**Cavia porcellus Polyadenylate-binding protein (Pabpc1)**

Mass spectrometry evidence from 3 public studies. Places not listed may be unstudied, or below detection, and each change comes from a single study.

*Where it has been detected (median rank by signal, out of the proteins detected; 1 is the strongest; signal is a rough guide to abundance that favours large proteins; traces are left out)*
  sclera  rank 300 of 6100 (1 study)
  choroid  rank 400 of 6700 (1 study)
  retina  rank 400 of 6600 (1 study)
  cochlea  rank 710 of 1300 (1 study)

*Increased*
  aortic constriction plus isoproterenol heart failure vs sham control, in left ventricle free wall of guinea pig hearts: 1.3-fold (n=4)